**Homo sapiens USF3 – Basic helix-loop-helix domain-containing protein USF3**

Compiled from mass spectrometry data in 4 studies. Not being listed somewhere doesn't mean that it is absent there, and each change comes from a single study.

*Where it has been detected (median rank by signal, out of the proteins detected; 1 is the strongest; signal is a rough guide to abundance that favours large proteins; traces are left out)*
- LPS141 cells | rank 370 of 8200 (1 study)
- SK-MEL-147 cells | rank 460 of 8000 (1 study)
- BLM cells | rank 450 of 7700 (1 study)
- NCI-H2030 cells | rank 960 of 7900 (1 study)
- NCI-H1975 cells | rank 1400 of 7900 (1 study)
- iPSC-derived macrophages | rank 3600 of 9100 (1 study)

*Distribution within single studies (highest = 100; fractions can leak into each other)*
- Jurkat cells 100, LPS141 cells 94, MCF7 cells 81, BLM cells 79, down to K562 cells 21

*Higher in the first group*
- triciribine (6 h) vs DMSO (6 h), in human ALL-SIL T-cell acute lymphoblastic leukemia cells: 1.4× (n=4)

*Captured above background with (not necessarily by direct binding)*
- 3xFLAG-AMBRA1 pull-down vs 3xFLAG alone, both with pevonedistat, in anti-FLAG pull-downs from human CHLA-266 atypical teratoid rhabdoid tumor cells: 2.1× (n=5)